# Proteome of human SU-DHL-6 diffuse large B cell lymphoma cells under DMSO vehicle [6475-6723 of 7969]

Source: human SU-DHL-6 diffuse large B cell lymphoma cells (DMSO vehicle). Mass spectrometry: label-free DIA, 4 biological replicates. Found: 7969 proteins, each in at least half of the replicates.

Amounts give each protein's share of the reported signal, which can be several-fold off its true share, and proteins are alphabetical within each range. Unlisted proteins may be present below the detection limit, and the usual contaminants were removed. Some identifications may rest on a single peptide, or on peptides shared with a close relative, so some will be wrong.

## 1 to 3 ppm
ABCG1 (ATP-binding cassette sub-family G member 1) [P45844]; ABCG2 (Broad substrate specificity ATP-binding cassette transporter ABCG2) [Q9UNQ0]; ABHD14A (Protein ABHD14A) [Q9BUJ0]; ABITRAM (Protein Abitram) [Q9NX38]; ABL2 (Tyrosine-protein kinase ABL2) [P42684]; ACP2 (Lysosomal acid phosphatase) [P11117]; ACVR1 (Activin receptor type-1) [Q04771]; ADAM15 (Disintegrin and metalloproteinase domain-containing protein 15) [Q13444]; AJUBA (LIM domain-containing protein ajuba) [Q96IF1]; AKAP10 (A-kinase anchor protein 10, mitochondrial) [O43572]; ALDH2 (Aldehyde dehydrogenase, mitochondrial) [P05091]; AP5B1 (AP-5 complex subunit beta-1) [Q2VPB7]; APPBP2 (Amyloid protein-binding protein 2) [Q92624]; ARID5B (AT-rich interactive domain-containing protein 5B) [Q14865].
ARL13B (ADP-ribosylation factor-like protein 13B) [Q3SXY8]; ARL15 (ADP-ribosylation factor-like protein 15) [Q9NXU5]; ASS1 (Argininosuccinate synthase) [P00966]; ATF6B (Cyclic AMP-dependent transcription factor ATF-6 beta) [Q99941]; ATRN (Attractin) [O75882]; BACC1 (BPTF-associated chromatin complex component 1) [Q8IXM2]; BCL2 (Apoptosis regulator Bcl-2) [P10415]; BICD1 (Protein bicaudal D homolog 1) [Q96G01]; BIRC6 (Dual E2 ubiquitin-conjugating enzyme/E3 ubiquitin-protein ligase BIRC6) [Q9NR09]; BLOC1S1 (Biogenesis of lysosome-related organelles complex 1 subunit 1) [P78537]; BLTP1 (Bridge-like lipid transfer protein family member 1) [Q2LD37]; BLTP3B (Bridge-like lipid transfer protein family member 3B) [A0JNW5]; BOLA1 (BolA-like protein 1) [Q9Y3E2]; C2orf68 (UPF0561 protein C2orf68) [Q2NKX9].
CCDC77 (Coiled-coil domain-containing protein 77) [Q9BR77]; CCDC82 (Coiled-coil domain-containing protein 82) [Q8N4S0]; CCDC88B (Coiled-coil domain-containing protein 88B) [A6NC98]; CCM2 (Cerebral cavernous malformations 2 protein) [Q9BSQ5]; CCNE2 (G1/S-specific cyclin-E2) [O96020]; CD99L2 (CD99 antigen-like protein 2) [Q8TCZ2]; CDKN1B (Cyclin-dependent kinase inhibitor 1B) [P46527]; CEBPB (CCAAT/enhancer-binding protein beta) [P17676]; CENPO (Centromere protein O) [Q9BU64]; CEP72 (Centrosomal protein of 72 kDa) [Q9P209]; CHFR (E3 ubiquitin-protein ligase CHFR) [Q96EP1]; CHKA (Choline kinase alpha) [P35790]; CHKB (Choline/ethanolamine kinase) [Q9Y259]; CHN1 (N-chimaerin) [P15882].
CLEC2B (C-type lectin domain family 2 member B) [Q92478]; CMTR2 (Cap-specific mRNA (nucleoside-2'-O-)-methyltransferase 2) [Q8IYT2]; CNST (Consortin) [Q6PJW8]; COPRS (Coordinator of PRMT5 and differentiation stimulator) [Q9NQ92]; COPS7A (COP9 signalosome complex subunit 7a) [Q9UBW8]; COQ8B (Atypical kinase COQ8B, mitochondrial) [Q96D53]; CPM (Carboxypeptidase M) [P14384]; CRYL1 (Lambda-crystallin homolog) [Q9Y2S2]; CSGALNACT2 (Chondroitin sulfate N-acetylgalactosaminyltransferase 2) [Q8N6G5]; CTNNAL1 (Alpha-catulin) [Q9UBT7]; CTNND1 (Catenin delta-1) [O60716]; CTTNBP2NL (CTTNBP2 N-terminal-like protein) [Q9P2B4]; CYBRD1 (Plasma membrane ascorbate-dependent reductase CYBRD1) [Q53TN4]; CYSTM1 (Cysteine-rich and transmembrane domain-containing protein 1) [Q9H1C7].
DAPP1 (Dual adapter for phosphotyrosine and 3-phosphotyrosine and 3-phosphoinositide) [Q9UN19]; DCAF6 (DDB1- and CUL4-associated factor 6) [Q58WW2]; DCUN1D3 (DCN1-like protein 3) [Q8IWE4]; DDR1 (Epithelial discoidin domain-containing receptor 1) [Q08345]; DENND1A (DENN domain-containing protein 1A) [Q8TEH3]; DENND6A (Protein DENND6A) [Q8IWF6]; DEPDC5 (GATOR1 complex protein DEPDC5) [O75140]; DGKD (Diacylglycerol kinase delta) [Q16760]; DPP7 (Dipeptidyl peptidase 2) [Q9UHL4]; DTWD2 (tRNA-uridine aminocarboxypropyltransferase 2) [Q8NBA8]; DUSP15 (Dual specificity protein phosphatase 15) [Q9H1R2]; EAF2 (ELL-associated factor 2) [Q96CJ1]; EFNB1 (Ephrin-B1) [P98172]; EMC4 (ER membrane protein complex subunit 4) [Q5J8M3].
ERCC8 (DNA excision repair protein ERCC-8) [Q13216]; ERICH1 (Glutamate-rich protein 1) [Q86X53]; ESCO1 (N-acetyltransferase ESCO1) [Q5FWF5]; FAM117A (Protein FAM117A) [Q9C073]; FAM161A (Protein FAM161A) [Q3B820]; FAM168A (Protein FAM168A) [Q92567]; FBRS (Probable fibrosin-1) [Q9HAH7]; FBXO46 (F-box only protein 46) [Q6PJ61]; FMNL2 (Formin-like protein 2) [Q96PY5]; FOXJ2 (Forkhead box protein J2) [Q9P0K8]; FSD1 (Fibronectin type III and SPRY domain-containing protein 1) [Q9BTV5]; GFER (FAD-linked sulfhydryl oxidase ALR) [P55789]; GKAP1 (G kinase-anchoring protein 1) [Q5VSY0]; GPBP1L1 (Vasculin-like protein 1) [Q9HC44].
GRK3 (G protein-coupled receptor kinase 3) [P35626]; GSTM4 (Glutathione S-transferase Mu 4) [Q03013]; GUF1 (Translation factor GUF1, mitochondrial) [Q8N442]; HDAC8 (Histone deacetylase 8) [Q9BY41]; HELB (DNA helicase B) [Q8NG08]; HEXIM2 (Protein HEXIM2) [Q96MH2]; HTD2 (Hydroxyacyl-thioester dehydratase type 2, mitochondrial) [P86397]; IRF7 (Interferon regulatory factor 7) [Q92985]; IRS2 (Insulin receptor substrate 2) [Q9Y4H2]; ITFG2 (KICSTOR complex protein ITFG2) [Q969R8]; KAT14 (Cysteine-rich protein 2-binding protein) [Q9H8E8]; KCNJ18/KCNJ12 (Inward rectifier potassium channel 18) [B7U540]; KCTD6 (BTB/POZ domain-containing protein KCTD6) [Q8NC69]; KDM5B (Lysine-specific demethylase 5B) [Q9UGL1].
KHNYN (Protein KHNYN) [O15037]; KIAA0319L (Dyslexia-associated protein KIAA0319-like protein) [Q8IZA0]; KIAA0586 (Protein TALPID3) [Q9BVV6]; KIF13A (Kinesin-like protein KIF13A) [Q9H1H9]; KIF16B (Kinesin-like protein KIF16B) [Q96L93]; KIF3B/KIF3C (Kinesin-like protein KIF3B) [O15066]; KLHDC3 (Kelch domain-containing protein 3) [Q9BQ90]; LAMC1 (Laminin subunit gamma-1) [P11047]; LENG8 (Leukocyte receptor cluster member 8) [Q96PV6]; LLGL2 (LLGL scribble cell polarity complex component 2) [Q6P1M3]; LRIG2 (Leucine-rich repeats and immunoglobulin-like domains protein 2) [O94898]; LRRC8B (Volume-regulated anion channel subunit LRRC8B) [Q6P9F7]; LTBP4 (Latent-transforming growth factor beta-binding protein 4) [Q8N2S1]; MAP2K5 (Dual specificity mitogen-activated protein kinase kinase 5) [Q13163].
MAPK7 (Mitogen-activated protein kinase 7) [Q13164]; MAPK9 (Mitogen-activated protein kinase 9) [P45984]; MAPKAPK5 (MAP kinase-activated protein kinase 5) [Q8IW41]; MAPKBP1 (Mitogen-activated protein kinase-binding protein 1) [O60336]; MBIP (MAP3K12-binding inhibitory protein 1) [Q9NS73]; MBTD1 (MBT domain-containing protein 1) [Q05BQ5]; MCM8 (DNA helicase MCM8) [Q9UJA3]; MCTP2 (Multiple C2 and transmembrane domain-containing protein 2) [Q6DN12]; MDFI (MyoD family inhibitor) [Q99750]; MED13 (Mediator of RNA polymerase II transcription subunit 13) [Q9UHV7]; MED22 (Mediator of RNA polymerase II transcription subunit 22) [Q15528]; METTL2A (tRNA N(3)-cytidine methyltransferase METTL2A) [Q96IZ6]; MEX3C (RNA-binding E3 ubiquitin-protein ligase MEX3C) [Q5U5Q3]; MINDY3 (Ubiquitin carboxyl-terminal hydrolase MINDY-3) [Q9H8M7].
MLKL (Mixed lineage kinase domain-like protein) [Q8NB16]; MRS2 (Magnesium transporter MRS2 homolog, mitochondrial) [Q9HD23]; MTFR2 (Mitochondrial fission regulator 2) [Q6P444]; MTM1 (Myotubularin) [Q13496]; MUTYH (Adenine DNA glycosylase) [Q9UIF7]; N4BP3 (NEDD4-binding protein 3) [O15049]; NCBP2AS2 (Protein NCBP2AS2) [Q69YL0]; NEIL1 (Endonuclease 8-like 1) [Q96FI4]; NEK4 (Serine/threonine-protein kinase Nek4) [P51957]; NSUN3 (tRNA (cytosine(34)-C(5))-methyltransferase, mitochondrial) [Q9H649]; NT5DC3 (5'-nucleotidase domain-containing protein 3) [Q86UY8]; NUDT18 (8-oxo-dGDP phosphatase NUDT18) [Q6ZVK8]; NUDT19 (Acyl-coenzyme A diphosphatase NUDT19) [A8MXV4]; OCRL (Inositol polyphosphate 5-phosphatase OCRL) [Q01968].
OGFOD2 (2-oxoglutarate and iron-dependent oxygenase domain-containing protein 2) [Q6N063]; OSBPL7 (Oxysterol-binding protein-related protein 7) [Q9BZF2]; PANK3/PANK1 (Pantothenate kinase 3) [Q9H999]; PARP15 (Protein mono-ADP-ribosyltransferase PARP15) [Q460N3]; PER1 (Period circadian protein homolog 1) [O15534]; PIAS1 (E3 SUMO-protein ligase PIAS1) [O75925]; PIGO (GPI ethanolamine phosphate transferase 3, catalytic subunit) [Q8TEQ8]; PKD2 (Polycystin-2) [Q13563]; PLA2G15 (Lysosomal phospholipase A and acyltransferase) [Q8NCC3]; PLCXD1 (PI-PLC X domain-containing protein 1) [Q9NUJ7]; PLEKHA3 (Pleckstrin homology domain-containing family A member 3) [Q9HB20]; PNKD (Probable thioesterase PNKD) [Q8N490]; POLR3GL (DNA-directed RNA polymerase III subunit RPC7-like) [Q9BT43]; POMGNT2 (Protein O-linked-mannose beta-1,4-N-acetylglucosaminyltransferase 2) [Q8NAT1].
PRKCE (Protein kinase C epsilon type) [Q02156]; PRXL2B (Prostamide/prostaglandin F synthase) [Q8TBF2]; PTGR2 (Prostaglandin reductase 2) [Q8N8N7]; PTPRC (Receptor-type tyrosine-protein phosphatase C) [P08575]; PUSL1 (tRNA pseudouridine synthase-like 1) [Q8N0Z8]; RAB28 (Ras-related protein Rab-28) [P51157]; RAC3 (Ras-related C3 botulinum toxin substrate 3) [P60763]; RAD51B (DNA repair protein RAD51 homolog 2) [O15315]; RAI1 (Retinoic acid-induced protein 1) [Q7Z5J4]; RCBTB1 (RCC1 and BTB domain-containing protein 1) [Q8NDN9]; RELN (Reelin) [P78509]; RGS14 (Regulator of G-protein signaling 14) [O43566]; RHBDD1 (Rhomboid-related protein 4) [Q8TEB9]; RIMS3 (Regulating synaptic membrane exocytosis protein 3) [Q9UJD0].
RNF10 (E3 ubiquitin-protein ligase RNF10) [Q8N5U6]; RNF13 (E3 ubiquitin-protein ligase RNF13) [O43567]; SBNO2 (Protein strawberry notch homolog 2) [Q9Y2G9]; SCYL3 (Protein-associating with the carboxyl-terminal domain of ezrin) [Q8IZE3]; SDSL (Serine dehydratase-like) [Q96GA7]; SGO1 (Shugoshin 1) [Q5FBB7]; SIDT2 (SID1 transmembrane family member 2) [Q8NBJ9]; SLC16A6 (Monocarboxylate transporter 7) [O15403]; SLC25A46 (Mitochondrial outer membrane protein SLC25A46) [Q96AG3]; SLC27A1 (Long-chain fatty acid transport protein 1) [Q6PCB7]; SLC2A6 (Solute carrier family 2, facilitated glucose transporter member 6) [Q9UGQ3]; SLC30A1 (Proton-coupled zinc antiporter SLC30A1) [Q9Y6M5]; SLC30A9 (Proton-coupled zinc antiporter SLC30A9, mitochondrial) [Q6PML9]; SLC35B3 (Adenosine 3'-phospho 5'-phosphosulfate transporter 2) [Q9H1N7].
SLC39A11 (Zinc transporter ZIP11) [Q8N1S5]; SLC9A1 (Sodium/hydrogen exchanger 1) [P19634]; SLF2 (SMC5-SMC6 complex localization factor protein 2) [Q8IX21]; SMAD5 (Mothers against decapentaplegic homolog 5) [Q99717]; SMPD2 (Sphingomyelin phosphodiesterase 2) [O60906]; SNAPC1 (snRNA-activating protein complex subunit 1) [Q16533]; SNRK (SNF-related serine/threonine-protein kinase) [Q9NRH2]; SP1 (Transcription factor Sp1) [P08047]; SP2 (Transcription factor Sp2) [Q02086]; SPIN2A/SPIN2B (Spindlin-2A) [Q99865]; SPOP (Speckle-type POZ protein) [O43791]; SPPL3 (Signal peptide peptidase-like 3) [Q8TCT6]; STK11 (Serine/threonine-protein kinase STK11) [Q15831]; STK38L (Serine/threonine-protein kinase 38-like) [Q9Y2H1].
TADA2B (Transcriptional adapter 2-beta) [Q86TJ2]; TAF5L (TAF5-like RNA polymerase II p300/CBP-associated factor-associated factor 65 kDa subunit 5L) [O75529]; TBC1D20 (TBC1 domain family member 20) [Q96BZ9]; TBC1D2B (TBC1 domain family member 2B) [Q9UPU7]; TCHP (Trichoplein keratin filament-binding protein) [Q9BT92]; TEAD4/TEAD1/TEAD3/… (Transcriptional enhancer factor TEF-3) [Q15561]; TECPR1 (Tectonin beta-propeller repeat-containing protein 1) [Q7Z6L1]; TEDC1 (Tubulin epsilon and delta complex protein 1) [Q86SX3]; TEPSIN (AP-4 complex accessory subunit Tepsin) [Q96N21]; TFDP3 (Transcription factor Dp family member 3) [Q5H9I0]; TMCO4 (Transmembrane and coiled-coil domain-containing protein 4) [Q5TGY1]; TMEM161B (Transmembrane protein 161B) [Q8NDZ6]; TMEM219 (Insulin-like growth factor-binding protein 3 receptor) [Q86XT9]; TMEM238 (Transmembrane protein 238) [C9JI98].
TMEM263 (Transmembrane protein 263) [Q8WUH6]; TMEM50A (Transmembrane protein 50A) [O95807]; TMEM63A (Mechanosensitive cation channel TMEM63A) [O94886]; TMEM63C (Osmosensitive cation channel TMEM63C) [Q9P1W3]; TNS1 (Tensin-1) [Q9HBL0]; TPGS2 (Tubulin polyglutamylase complex subunit 2) [Q68CL5]; TRAPPC2/TRAPPC2B (Trafficking protein particle complex subunit 2) [P0DI81]; TRIM3 (Tripartite motif-containing protein 3) [O75382]; TRIM44 (Tripartite motif-containing protein 44) [Q96DX7]; TRIM6 (Tripartite motif-containing protein 6) [Q9C030]; TROAP (Tastin) [Q12815]; TTC31 (Tetratricopeptide repeat protein 31) [Q49AM3]; TWSG1 (Twisted gastrulation protein homolog 1) [Q9GZX9]; TXNDC16 (Thioredoxin domain-containing protein 16) [Q9P2K2].
UBE3B (Ubiquitin-protein ligase E3B) [Q7Z3V4]; UBN1 (Ubinuclein-1) [Q9NPG3]; UQCC5 (Ubiquinol-cytochrome c reductase complex assembly factor 5) [Q8WVI0]; USP28 (Ubiquitin carboxyl-terminal hydrolase 28) [Q96RU2]; WRAP73 (WD repeat-containing protein WRAP73) [Q9P2S5]; ZBED3 (Zinc finger BED domain-containing protein 3) [Q96IU2]; ZBTB1 (Zinc finger and BTB domain-containing protein 1) [Q9Y2K1]; ZBTB7A (Zinc finger and BTB domain-containing protein 7A) [O95365]; ZDHHC18 (Palmitoyltransferase ZDHHC18) [Q9NUE0]; ZFTRAF1 (Zinc finger TRAF-type-containing protein 1) [P0DTL6]; ZKSCAN1 (Zinc finger protein with KRAB and SCAN domains 1) [P17029]; ZNF107 (Zinc finger protein 107) [Q9UII5]; ZNF248/ZNF182/ZNF614/… (Zinc finger protein 248) [Q8NDW4]; ZNF3 (Zinc finger protein 3) [P17036].
ZNF331 (Zinc finger protein 331) [Q9NQX6]; ZNF511 (Zinc finger protein 511) [Q8NB15]; ZNF512B (Zinc finger protein 512B) [Q96KM6]; ZNF584 (Zinc finger protein 584) [Q8IVC4]; ZNF668 (Zinc finger protein 668) [Q96K58]; ZNF672 (Zinc finger protein 672) [Q499Z4]; ZNF77 (Zinc finger protein 77) [Q15935]; ZNF91 (Zinc finger protein 91) [Q05481]; ZNHIT1 (Zinc finger HIT domain-containing protein 1) [O43257]; ZSWIM8 (Zinc finger SWIM domain-containing protein 8) [A7E2V4]; ZZZ3 (ZZ-type zinc finger-containing protein 3) [Q8IYH5].